Sus scrofa SH3GL1 SH3 domain containing GRB2 like 1, endophilin A2

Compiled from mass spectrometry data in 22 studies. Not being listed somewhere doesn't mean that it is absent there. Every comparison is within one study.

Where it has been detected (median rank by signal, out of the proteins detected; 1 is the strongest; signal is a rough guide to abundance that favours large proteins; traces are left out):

* endometrium: rank 690 of 5100 (1 study)
* airway leukocytes: rank 700 of 2400 (1 study)
* lung: rank 1000 of 4200 (2 studies, 840 to 1200)
* lung lower lobe: rank 910 of 3200 (1 study)
* breast: rank 800 of 2200 (1 study)
* lung upper lobe: rank 940 of 2900 (1 study)
* liver: rank 1300 of 5600 (1 study)
* granulosa cells: rank 1200 of 4300 (1 study)
* IPEC-J2 cells (Sus scrofa with Salmonella enterica): rank 830 of 2100 (1 study)
* cerebral cortex: rank 1200 of 4600 (1 study)
* left atrium: rank 1400 of 5200 (1 study)
* pancreas: rank 1600 of 6500 (2 studies, 820 to 2400)
* IPEC-J2 cells: rank 920 of 2000 (1 study)
* lung: rank 1400 of 4600 (1 study)
* right atrium: rank 1700 of 5200 (1 study)
* anterior pituitary cells: rank 1800 of 6400 (1 study)
* jejunum: rank 830 of 1300 (1 study)
* pancreatic ductal organoids: rank 2100 of 8300 (1 study)
* kidney: rank 1400 of 3300 (1 study)
* left ventricle: rank 1700 of 5000 (1 study)
* right ventricle: rank 1800 of 5000 (1 study)
* caudate nucleus: rank 1900 of 5100 (1 study)
* artery: rank 1300 of 2100 (1 study)
* peripheral blood mononuclear cells: rank 1600 of 2800 (1 study)
* stomach fundus: rank 1500 of 2400 (1 study)
* cecum: rank 1900 of 3500 (1 study)
* longissimus dorsi muscle: rank 2500 of 5100 (1 study)
* stomach pylorus: rank 2000 of 3000 (1 study)
* jejunum: rank 2200 of 3500 (1 study)
* duodenum: rank 2400 of 3500 (1 study)
* pituitary gland: rank 3600 of 6400 (1 study)

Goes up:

* Duchenne muscular dystrophy model (DMD exon 52 deletion) vs wild type — skeletal muscle (tibialis cranialis) of 3.5-month-old pigs — 1.7× (n=3)

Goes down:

* 6 months vs 0 months old, large-body Lijiang pigs — longissimus dorsi muscle of large-body Lijiang pigs — 1.8× (n=3)
* 6 months vs 0 months old, small-body Lijiang pigs — longissimus dorsi muscle of small-body Lijiang pigs — 1.6× (n=3)